# Myo1g – Myosin IG in Rattus norvegicus [A0A0G2K6E3]

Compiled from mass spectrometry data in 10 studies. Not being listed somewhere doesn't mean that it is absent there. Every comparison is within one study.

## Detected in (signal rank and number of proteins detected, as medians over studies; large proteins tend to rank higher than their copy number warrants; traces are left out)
- biotube graft	#200 of 1600 (1 study)
- thymus	#350 of 3800 (1 study)
- NR8383 cells	#500 of 6000 (1 study)
- bone marrow mesenchymal stromal cells	#1800 of 7300 (1 study)
- blood	#780 of 1400 (1 study)
- prostate	#1400 of 3900 (1 study)
- lung	#2600 of 7600 (2 studies, 1900 to 3300)
- cerebral cortex	#1900 of 3900 (1 study)

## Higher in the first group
- 3 h after oleic acid vs before treatment — lung tissue of rats — 1.7× (n=3)
- 6 h after oleic acid vs before treatment — lung tissue of rats — 1.6× (n=3)

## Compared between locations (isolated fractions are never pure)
- defect callus with scaffold vs contralateral bone, diabetic rats, 21 days — femoral bone tissue of rats — 1.3× lower (n=4)